**Pyruvate kinase (MAH20.13), Arabidopsis thaliana**

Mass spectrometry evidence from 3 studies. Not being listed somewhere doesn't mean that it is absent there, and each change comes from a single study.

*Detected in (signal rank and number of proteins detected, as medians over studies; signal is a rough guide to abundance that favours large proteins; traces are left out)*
- seed	#530 of 7800 (1 study)
- whole plant	#4900 of 10000 (1 study)

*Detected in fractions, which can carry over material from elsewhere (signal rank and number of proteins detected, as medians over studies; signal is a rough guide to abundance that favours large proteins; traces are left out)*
- seed, polysomes	#780 of 5300 (1 study)
- seed, monosomes	#1500 of 6300 (1 study)

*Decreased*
- Cvi-0 vs Col-0, imbibed seeds, monosomal fraction [seeds of Arabidopsis thaliana accession Cvi-0 vs seeds of Arabidopsis thaliana accession Col-0]: 1.9× (n=3)